## Arabidopsis thaliana At3g15220 (non-specific serine/threonine protein kinase) [AT3G15220]

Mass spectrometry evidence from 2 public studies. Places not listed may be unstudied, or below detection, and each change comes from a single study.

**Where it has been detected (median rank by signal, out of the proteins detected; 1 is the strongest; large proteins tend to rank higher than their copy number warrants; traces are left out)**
• seedling; rank 3100 of 5000 (1 study)

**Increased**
• 10 mM KNO3 vs 1 mM KNO3, in nlp7 mutant [roots of 11-day-old Arabidopsis thaliana seedlings]: 250x (n=4)
• 72 h white light vs 0 h (etiolated) [whole seedlings of Arabidopsis thaliana Col-0 grown 3 days in the dark]: 1.7x (n=3)
• 96 h white light vs 0 h (etiolated) [whole seedlings of Arabidopsis thaliana Col-0 grown 3 days in the dark]: 2x (n=3)